Title: Trypanosoma cruzi TCDM_06371 (Mitochondrial DEAD box protein)

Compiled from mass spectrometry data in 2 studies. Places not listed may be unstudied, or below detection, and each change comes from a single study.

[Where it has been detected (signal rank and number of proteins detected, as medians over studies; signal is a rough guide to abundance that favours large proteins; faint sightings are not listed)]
- cultured cells	no. 1100 of 3400 (2 studies, 680 to 1400)
- cultured cells (Trypanosoma cruzi with Rattus norvegicus)	no. 1400 of 3100 (1 study)

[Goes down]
- Trypanosoma cruzi Sylvio X10 metacyclic trypomastigotes purified from culture vs Trypanosoma cruzi Sylvio X10 epimastigotes from axenic culture; metacyclic trypomastigotes vs epimastigotes: 1.6x (n=4)